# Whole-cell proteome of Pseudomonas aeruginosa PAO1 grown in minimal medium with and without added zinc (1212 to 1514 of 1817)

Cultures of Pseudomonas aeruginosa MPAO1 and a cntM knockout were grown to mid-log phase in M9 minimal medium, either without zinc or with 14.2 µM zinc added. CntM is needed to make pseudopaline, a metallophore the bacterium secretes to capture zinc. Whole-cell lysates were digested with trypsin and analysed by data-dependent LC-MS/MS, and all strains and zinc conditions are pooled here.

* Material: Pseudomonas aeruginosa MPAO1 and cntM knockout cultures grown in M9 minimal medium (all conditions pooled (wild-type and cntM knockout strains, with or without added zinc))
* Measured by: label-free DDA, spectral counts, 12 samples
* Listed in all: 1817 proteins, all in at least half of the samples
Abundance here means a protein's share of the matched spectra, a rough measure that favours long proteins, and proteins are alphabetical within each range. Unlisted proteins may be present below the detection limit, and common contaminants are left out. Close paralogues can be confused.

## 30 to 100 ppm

| id | protein name |
| --- | --- |
| aceK | Isocitrate dehydrogenase kinase/phosphatase |
| algU | RNA polymerase sigma-H factor |
| amgK | N-acetylmuramate/N-acetylglucosamine kinase |
| aruG | Arginine N-succinyltransferase subunit beta |
| astD | N-succinylglutamate 5-semialdehyde dehydrogenase |
| bdlA | Biofilm dispersion protein BdlA |
| bioB | Biotin synthase |
| bphP | Bacteriophytochrome |
| braF | High-affinity branched-chain amino acid transport ATP-binding protein BraF |
| brlR | Transcriptional regulator BrlR |
| cheZ | Protein phosphatase CheZ |
| coaX | Type III pantothenate kinase |
| coq7 | 3-demethoxyubiquinol 3-hydroxylase |
| ddlA | D-alanine--D-alanine ligase A |
| def | Peptide deformylase |
| dnaG | DNA primase |
| dut | Deoxyuridine 5'-triphosphate nucleotidohydrolase |
| fabI | Enoyl-[acyl-carrier-protein] reductase [NADH] FabI |
| fdxA | Ferredoxin 1 |
| fliA | RNA polymerase sigma factor FliA |
| fliM | Flagellar motor switch protein FliM |
| fmt | Methionyl-tRNA formyltransferase |
| glnD | Bifunctional uridylyltransferase/uridylyl-removing enzyme |
| glnE | Bifunctional glutamine synthetase adenylyltransferase/adenylyl-removing enzyme |
| gltR | Transcriptional regulatory protein GltR |
| glyA2 | Serine hydroxymethyltransferase 2 |
| gmk | Guanylate kinase |
| gpsA | Glycerol-3-phosphate dehydrogenase [NAD(P)+] |
| greB | Transcription elongation factor GreB |
| hchA | Protein/nucleic acid deglycase HchA |
| hemA | Glutamyl-tRNA reductase |
| hemH | Ferrochelatase |
| hisF2 | Putative imidazole glycerol phosphate synthase subunit hisF2 |
| htpX | Protease HtpX |
| hutU | Urocanate hydratase |
| ihfB | Integration host factor subunit beta |
| kup | Probable potassium transport system protein Kup |
| lolD | Lipoprotein-releasing system ATP-binding protein LolD |
| metN2 | Methionine import ATP-binding protein MetN 2 |
| mltF | Membrane-bound lytic murein transglycosylase F |
| mtnB | Methylthioribulose-1-phosphate dehydratase |
| mupP | N-acetylmuramic acid 6-phosphate phosphatase |
| nhaP | Na(+)/H(+) antiporter NhaP |
| NP_248768.1 | hypothetical protein PA0078 |
| NP_248816.1 | hypothetical protein PA0126 |
| NP_248857.1 | transcriptional regulator |
| NP_248994.1 | polyamine transporter PotH |
| NP_248996.1 | hypothetical protein PA0305 |
| NP_249080.1 | hypothetical protein PA0389 |
| NP_249105.1 | methylesterase |
| NP_249111.1 | adenosylmethionine--8-amino-7-oxononanoate aminotransferase BioA |
| NP_249138.1 | glutaryl-CoA dehydrogenase |
| NP_249164.1 | glutathione S-transferase |
| NP_249293.1 | ABC transporter |
| NP_249298.1 | ribulose-phosphate 3-epimerase |
| NP_249313.1 | bacteriophage protein |
| NP_249354.1 | hypothetical protein PA0663 |
| NP_249355.1 | hypothetical protein PA0664 |
| NP_249407.1 | hypothetical protein PA0716 |
| NP_249436.1 | enoyl-CoA hydratase |
| NP_249437.1 | acyl-CoA dehydrogenase |
| NP_249460.1 | hypothetical protein PA0769 |
| NP_249529.1 | glutathione peroxidase |
| NP_249611.1 | hypothetical protein PA0920 |
| NP_249626.1 | nucleoside triphosphate pyrophosphohydrolase |
| NP_249640.1 | NAD(P)H dehydrogenase |
| NP_249644.1 | thioredoxin |
| NP_249665.1 | hypothetical protein PA0974 |
| NP_249705.1 | glycosyl transferase family protein |
| NP_249738.1 | esterase |
| NP_249831.1 | hypothetical protein PA1140 |
| NP_249848.1 | two-component response regulator |
| NP_249893.1 | hydrolase |
| NP_249894.1 | hypothetical protein PA1203 |
| NP_249951.1 | amino acid ABC transporter substrate-binding protein |
| NP_249978.1 | glutathione peroxidase |
| NP_249996.1 | hypothetical protein PA1305 |
| NP_249998.1 | hypothetical protein PA1307 |
| NP_250017.1 | threonine dehydratase |
| NP_250032.1 | amino acid ABC transporter permease |
| NP_250124.1 | hypothetical protein PA1433 |
| NP_250133.1 | flagellar basal body protein FliL |
| NP_250152.1 | flagellar motor protein MotD |
| NP_250195.1 | transcriptional regulator |
| NP_250240.1 | cation-transporting P-type ATPase |
| NP_250433.1 | amidotransferase |
| NP_250443.1 | 2-dehydropantoate 2-reductase |
| NP_250450.1 | transcriptional regulator |
| NP_250500.1 | ABC transporter permease |
| NP_250537.1 | cis/trans isomerase |
| NP_250571.1 | oxidoreductase |
| NP_250581.1 | glutathione S-transferase |
| NP_250586.1 | hypothetical protein PA1895 |
| NP_250629.1 | hypothetical protein PA1939 |
| NP_250753.1 | hypothetical protein PA2063 |
| NP_250755.1 | copper resistance protein A |
| NP_250812.1 | hypothetical protein PA2122 |
| NP_250889.1 | dehydrogenase |
| NP_250913.1 | hypothetical protein PA2223 |
| NP_250950.1 | hypothetical protein PA2260 |
| NP_251056.1 | uricase |
| NP_251057.1 | hypothetical protein PA2367 |
| NP_251136.1 | glycine cleavage system protein H |
| NP_251182.1 | transcriptional regulator MexT |
| NP_251210.1 | resistance-nodulation-cell division (RND) divalent metal cation efflux transporter CzcA |
| NP_251217.1 | resistance-nodulation-cell division (RND) efflux transporter |
| NP_251227.1 | acyltransferase |
| NP_251241.1 | transcriptional regulator |
| NP_251312.1 | cold-shock protein CspD |
| NP_251315.1 | hypothetical protein PA2625 |
| NP_251323.1 | hypothetical protein PA2633 |
| NP_251356.1 | 6-carboxytetrahydropterin synthase QueD |
| NP_251372.1 | hypothetical protein PA2682 |
| NP_251420.1 | hypothetical protein PA2730 |
| NP_251454.1 | hypothetical protein PA2764 |
| NP_251583.1 | long-chain-acyl-CoA synthetase |
| NP_251587.1 | transcriptional regulator |
| NP_251645.1 | hypothetical protein PA2955 |
| NP_251693.1 | hypothetical protein PA3003 |
| NP_251716.1 | hypothetical protein PA3026 |
| NP_251718.1 | molybdenum cofactor biosynthesis protein A |
| NP_251737.1 | D-alanyl-D-alanine carboxypeptidase |
| NP_251765.1 | hypothetical protein PA3075 |
| NP_251801.1 | folylpolyglutamate synthetase |
| NP_251813.1 | hypothetical protein PA3123 |
| NP_251817.1 | hypothetical protein PA3127 |
| NP_251837.1 | glycosyl transferase WbpJ |
| NP_251860.1 | N-ethylammeline chlorohydrolase |
| NP_251863.1 | short-chain dehydrogenase |
| NP_251903.1 | hypothetical protein PA3213 |
| NP_251911.1 | molecular chaperone CsaA |
| NP_251940.1 | hypothetical protein PA3250 |
| NP_251945.1 | hypothetical protein PA3255 |
| NP_251957.1 | hypothetical protein PA3267 |
| NP_251979.1 | hypothetical protein PA3289 |
| NP_251985.1 | HIT family protein |
| NP_252030.1 | hypothetical protein PA3340 |
| NP_252034.1 | ATP-dependent DNA helicase RecQ |
| NP_252043.1 | hypothetical protein PA3353 |
| NP_252046.1 | hypothetical protein PA3356 |
| NP_252130.1 | hypothetical protein PA3440 |
| NP_252158.1 | hypothetical protein PA3468 |
| NP_252159.1 | hypothetical protein PA3469 |
| NP_252253.1 | FruR family transcriptional regulator |
| NP_252277.1 | transcriptional regulator MetR |
| NP_252301.1 | hypothetical protein PA3611 |
| NP_252321.1 | hypothetical protein PA3631 |
| NP_252389.1 | transcriptional regulator |
| NP_252393.1 | chemotaxis sensor/effector fusion protein |
| NP_252412.1 | FMN oxidoreductase |
| NP_252415.1 | hypothetical protein PA3726 |
| NP_252426.1 | thiol:disulfide interchange protein DsbC |
| NP_252484.1 | oxidoreductase |
| NP_252486.1 | hypothetical protein PA3797 |
| NP_252487.1 | aminotransferase |
| NP_252498.1 | ferredoxin |
| NP_252506.1 | methyltransferase |
| NP_252537.1 | hypothetical protein PA3848 |
| NP_252547.1 | amino acid-binding protein |
| NP_252584.1 | transcriptional regulator |
| NP_252585.1 | 2-hydroxyacid dehydrogenase |
| NP_252597.1 | hypothetical protein PA3908 |
| NP_252623.1 | hypothetical protein PA3934 |
| NP_252639.1 | ATP-dependent RNA helicase |
| NP_252670.1 | hypothetical protein PA3981 |
| NP_252672.1 | hypothetical protein PA3983 |
| NP_252681.1 | hypothetical protein PA3992 |
| NP_252690.1 | soluble lytic transglycosylase B |
| NP_252694.1 | hypothetical protein PA4005 |
| NP_252715.1 | acetyltransferase |
| NP_252745.1 | riboflavin-specific deaminase/reductase |
| NP_252753.1 | ABC transporter ATP-binding protein |
| NP_252768.1 | short-chain dehydrogenase |
| NP_252804.1 | hypothetical protein PA4115 |
| NP_252821.1 | hypothetical protein PA4132 |
| NP_252869.1 | acetolactate synthase |
| NP_252893.1 | gluconolactonase PpgL |
| NP_252974.1 | exodeoxyribonuclease V subunit beta |
| NP_252980.1 | chemotaxis transducer |
| NP_253057.1 | protein BifA |
| NP_253059.1 | hypothetical protein PA4369 |
| NP_253064.1 | resistance-nodulation-cell division (RND) efflux membrane fusion protein |
| NP_253078.1 | hypothetical protein PA4388 |
| NP_253118.1 | stringent starvation protein A |
| NP_253124.1 | oxidoreductase |
| NP_253128.1 | hypothetical protein PA4438 |
| NP_253145.1 | ABC transporter permease |
| NP_253146.1 | ABC transporter ATP-binding protein |
| NP_253153.1 | hypothetical protein PA4463 |
| NP_253189.1 | transcriptional regulator |
| NP_253254.1 | hypothetical protein PA4564 |
| NP_253261.1 | cytochrome C |
| NP_253277.1 | cytochrome C551 peroxidase |
| NP_253294.1 | hypothetical protein PA4604 |
| NP_253301.1 | hypothetical protein PA4611 |
| NP_253305.1 | oxidoreductase |
| NP_253308.1 | hypothetical protein PA4618 |
| NP_253314.1 | hypothetical protein PA4624 |
| NP_253346.1 | hypothetical protein PA4657 |
| NP_253481.1 | hypothetical protein PA4793 |
| NP_253571.1 | hypothetical protein PA4884 |
| NP_253574.1 | major facilitator superfamily transporter |
| NP_253630.1 | GTP-binding protein |
| NP_253636.1 | hypothetical protein PA4949 |
| NP_253640.1 | flagellar motor protein MotB |
| NP_253650.1 | hypothetical protein PA4963 |
| NP_253659.1 | hypothetical protein PA4972 |
| NP_253689.1 | hypothetical protein PA5002 |
| NP_253690.1 | hypothetical protein PA5003 |
| NP_253691.1 | glycosyl transferase family protein |
| NP_253693.1 | hypothetical protein PA5006 |
| NP_253697.1 | UDP-glucose:(heptosyl) LPS alpha 1,3-glucosyltransferase WaaG |
| NP_253706.1 | hypothetical protein PA5019 |
| NP_253734.1 | hypothetical protein PA5047 |
| NP_253737.1 | primosome assembly protein PriA |
| NP_253743.1 | poly(3-hydroxyalkanoic acid) synthase |
| NP_253751.1 | hypothetical protein PA5064 |
| NP_253794.1 | outer membrane lipoprotein Blc |
| NP_253798.1 | lactoylglutathione lyase |
| NP_253820.1 | hypothetical protein PA5133 |
| NP_253823.1 | hypothetical protein PA5136 |
| NP_253849.1 | dTDP-4-dehydrorhamnose reductase |
| NP_253897.1 | secretion pathway ATPase |
| NP_253908.1 | 2-octaprenyl-3-methyl-6-methoxy-1,4-benzoquinol hydroxylase |
| NP_253910.1 | 2-octaprenyl-6-methoxyphenyl hydroxylase |
| NP_253986.1 | hypothetical protein PA5299 |
| NP_253996.1 | oxidoreductase |
| NP_254030.1 | hypothetical protein PA5343 |
| NP_254139.1 | phosphomannose isomerase/mannose-1-phosphate guanylyl transferase |
| NP_254142.1 | hypothetical protein PA5455 |
| NP_254161.1 | metalloprotease |
| NP_254172.1 | protein AmpDh2 |
| NP_254218.1 | transporter TonB |
| NP_254221.1 | hypothetical protein PA5534 |
| NP_254227.1 | hypothetical protein PA5540 |
| orn | Oligoribonuclease |
| PA0387 | dITP/XTP pyrophosphatase |
| PA0392 | Uncharacterized protein PA0392 |
| PA1673 | Bacteriohemerythrin |
| PA2567 | Cyclic di-GMP phosphodiesterase PA2567 |
| PA2592 | Putrescine/agmatine-binding protein |
| PA3106 | Uncharacterized oxidoreductase PA3106 |
| PA3435 | Uncharacterized protein PA3435 |
| PA3453 | UPF0502 protein PA3453 |
| PA3753 | Uncharacterized protein PA3753 |
| PA4395 | Cyclic di-GMP-binding protein PA4395 |
| PA4923 | Cytokinin riboside 5'-monophosphate phosphoribohydrolase |
| pdxA | 4-hydroxythreonine-4-phosphate dehydrogenase |
| pheC | Cyclohexadienyl dehydratase |
| phhC | Aromatic-amino-acid aminotransferase |
| phoP | Two-component response regulator PhoP |
| pilE | Type IV pilus non-core minor pilin PilE |
| pilO | Type IV pilus inner membrane component PilO |
| pilT | Type IV pilus retractation ATPase PilT |
| pilU | Type IV pilus ATPase PilU |
| ppc | Phosphoenolpyruvate carboxylase |
| pstB | Phosphate import ATP-binding protein PstB |
| pyrF | Orotidine 5'-phosphate decarboxylase |
| queF | NADPH-dependent 7-cyano-7-deazaguanine reductase |
| rhdA | Thiosulfate sulfurtransferase |
| rpoS | RNA polymerase sigma factor RpoS |
| rsgA | Small ribosomal subunit biogenesis GTPase RsgA |
| rsmI | Ribosomal RNA small subunit methyltransferase I |
| sbcC | Nuclease SbcCD subunit C |
| selU | tRNA 2-selenouridine synthase |
| smpB | SsrA-binding protein |
| speD | S-adenosylmethionine decarboxylase proenzyme |
| ssuD | Alkanesulfonate monooxygenase |
| thiI | tRNA sulfurtransferase |
| thiO | Glycine oxidase |
| trmA | tRNA/tmRNA (uracil-C(5))-methyltransferase |
| ubiD | 3-octaprenyl-4-hydroxybenzoate carboxy-lyase |
| ung | Uracil-DNA glycosylase |
| yfiB | Outer-membrane lipoprotein YfiB |

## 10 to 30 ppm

| id | name |
| --- | --- |
| algB | Alginate biosynthesis transcriptional regulatory protein AlgB |
| alr | Alanine racemase, biosynthetic |
| apaH | Bis(5'-nucleosyl)-tetraphosphatase, symmetrical |
| braB | Branched-chain amino acid transport system 2 carrier protein |
| NP_249073.1 | tRNA (guanine-N(7)-)-methyltransferase |
| NP_249736.1 | ATP-dependent DNA helicase DinG |
| NP_250221.1 | hypothetical protein PA1530 |
| NP_250273.1 | succinate dehydrogenase subunit D |
| NP_250703.1 | gamma-carboxygeranoyl-CoA hydratase |
| NP_250926.1 | biofilm formation protein PslF |
| NP_251143.1 | hypothetical protein PA2453 |
| NP_251211.1 | resistance-nodulation-cell division (RND) divalent metal cation efflux membrane fusion protein CzcB |
| NP_251918.1 | ABC transporter ATP-binding protein/permease |
| NP_252414.1 | single-stranded-DNA-specific exonuclease RecJ |
| NP_252706.1 | hypothetical protein PA4017 |
| NP_253083.1 | AmpG protein |
| NP_253088.1 | two-component sensor |
| NP_253130.1 | hypothetical protein PA4440 |
| NP_253291.1 | motility regulator |
| NP_253318.1 | lysine-specific permease |
| NP_253451.1 | DNA repair protein RecN |
| NP_253826.1 | hypothetical protein PA5139 |
| NP_253877.1 | nitroreductase |
| NP_254017.1 | hypothetical protein PA5330 |
| NP_254129.1 | hypothetical protein PA5442 |
| pmrB | Sensor protein kinase PmrB |
| pprB | Two-component response regulator PprB |
| ruvB | Holliday junction branch migration complex subunit RuvB |
| YP_008719767.1 | type III effector protein |